**At4g33540, Metallo-beta-lactamase family protein, Arabidopsis thaliana [AT4G33540]**

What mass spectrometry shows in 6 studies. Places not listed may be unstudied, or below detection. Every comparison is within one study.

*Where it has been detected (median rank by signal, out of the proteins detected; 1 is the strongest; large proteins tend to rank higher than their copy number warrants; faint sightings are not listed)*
- whole plant  rank 2100 of 7700 (2 studies, 1200 to 2900)
- seedling  rank 2200 of 6100 (3 studies, 1800 to 4700)

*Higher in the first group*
- seeds of Arabidopsis thaliana accession Col-0 | imbibed (48 h) vs after-ripened seeds, monosomal fraction | quantified only in Col IM mono (n=3)

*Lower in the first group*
- Arabidopsis thaliana plants | carbon starvation vs control with carbon, in atg5 knockout | 3-fold (n=4)
- Arabidopsis thaliana plants | carbon starvation vs control with carbon, in atg7 knockout | 4.3-fold (n=4)
- Arabidopsis thaliana plants | carbon starvation vs control with carbon, in atg8 nine-gene mutant | 2.7-fold (n=4)